Aftph (Aftiphilin) in Rattus norvegicus

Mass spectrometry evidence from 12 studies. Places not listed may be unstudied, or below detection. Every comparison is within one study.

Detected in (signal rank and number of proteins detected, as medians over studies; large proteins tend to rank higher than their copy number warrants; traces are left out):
- medial prefrontal cortex — #1900 of 4500 (1 study)
- PC12 cells — #2100 of 3900 (1 study)
- neurointermediate lobe of pituitary — #3400 of 7400 (2 studies, 3100 to 3700)
- cultured neuronal cells — #3300 of 6300 (1 study)
- nucleus accumbens — #3300 of 5900 (2 studies, 2200 to 4400)
- INS-1E cells — #4300 of 10000 (1 study)
- submandibular gland — #3200 of 4700 (1 study)
- NR8383 cells — #3900 of 6000 (1 study)
- spinal cord — #4400 of 7100 (1 study)
- frontal cortex — #4700 of 6700 (1 study)

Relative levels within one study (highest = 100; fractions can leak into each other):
- fractions of INS-1E cells: cytoplasm 100, nucleus 46, whole 41, membranes 18

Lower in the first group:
- thapsigargin 200 nM (24 h) vs untreated, in rat INS-1E insulinoma cells: 1.4× (n=2)

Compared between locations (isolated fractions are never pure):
- cytoplasm vs total lysate, in Rattus norvegicus INS-1E cells: 1.9× higher (n=3)
- membrane fraction vs total lysate, in Rattus norvegicus INS-1E cells: 2.8× lower (n=3)